**MATN2 (matrilin 2) in Sus scrofa**

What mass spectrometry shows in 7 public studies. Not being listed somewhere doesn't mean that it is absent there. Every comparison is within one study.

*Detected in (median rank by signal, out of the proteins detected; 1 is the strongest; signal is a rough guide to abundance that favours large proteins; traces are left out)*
* articular cartilage: #240 of 520 (1 study)
* heart: #1200 of 2400 (1 study)
* pancreas: #2700 of 6900 (1 study)
* right atrium: #2700 of 5200 (1 study)
* lung: #2700 of 4600 (1 study)
* left atrium: #3000 of 5200 (1 study)
* longissimus dorsi muscle: #3100 of 5100 (1 study)
* left ventricle: #3400 of 5000 (1 study)
* right ventricle: #3500 of 5000 (1 study)
* lung: #4000 of 6100 (1 study)

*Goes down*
* 6 months vs 0 months old, small-body Lijiang pigs — longissimus dorsi muscle of small-body Lijiang pigs — 3.2× (n=3)